ube2ia (SUMO-conjugating enzyme UBC9-A), Danio rerio [Q9W6H5]

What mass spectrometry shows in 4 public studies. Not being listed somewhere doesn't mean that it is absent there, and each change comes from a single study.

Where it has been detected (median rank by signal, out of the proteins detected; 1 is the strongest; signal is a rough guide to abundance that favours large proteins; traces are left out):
  eye; no. 1200 of 2700 (1 study)
  larval trunk; no. 2000 of 5700 (1 study)
  larva; no. 2400 of 6000 (1 study)
  embryo; no. 3900 of 7700 (1 study)